NDUFA6 – NADH dehydrogenase [ubiquinone] 1 alpha subcomplex subunit 6, Bos taurus

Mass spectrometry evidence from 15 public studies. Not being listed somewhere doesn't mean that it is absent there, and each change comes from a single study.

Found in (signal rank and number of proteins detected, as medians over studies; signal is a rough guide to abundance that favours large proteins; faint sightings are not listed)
- sperm | #440 of 1700 (3 studies, 320 to 460)
- kidney | #1000 of 5200 (1 study)
- longissimus thoracis muscle | #360 of 600 (1 study)
- cerebral cortex | #700 of 1200 (1 study)
- rumen epithelium | #1200 of 3000 (1 study)
- cumulus cells | #1100 of 2100 (1 study)
- anterior pituitary | #1600 of 3800 (1 study)
- MDBK cells (Bos taurus with Caprine alphaherpesvirus 1) | #1500 of 3100 (1 study)
- MDBK cells | #1700 of 3100 (1 study)
- myoblasts | #2400 of 4800 (1 study)
- granulosa cells | #2300 of 4100 (1 study)
- testis | #3000 of 4400 (1 study)
- arcuate nucleus | #3000 of 4300 (1 study)

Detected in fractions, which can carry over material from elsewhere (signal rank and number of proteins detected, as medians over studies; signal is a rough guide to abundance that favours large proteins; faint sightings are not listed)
- heart, mitochondria | #55 of 3500 (1 study)

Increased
- conventional differentiation medium vs undifferentiated myoblasts in myoblast medium — primary bovine myoblast lines derived from skeletal muscle and expanded in culture — 1.4x (n=2)